Tc00.1047053504427.110 (Acetyl-coenzyme A synthetase), Trypanosoma cruzi [Q4DYN2]

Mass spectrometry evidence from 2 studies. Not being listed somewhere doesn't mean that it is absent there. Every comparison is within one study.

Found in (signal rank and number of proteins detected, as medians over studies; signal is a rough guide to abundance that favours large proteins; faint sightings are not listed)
• epimastigotes — #700 of 7500 (1 study)
• amastigotes — #720 of 4700 (1 study)
• trypomastigotes — #760 of 3400 (1 study)
• cultured cells — #740 of 1900 (1 study)
• cultured cells — #1100 of 1900 (1 study)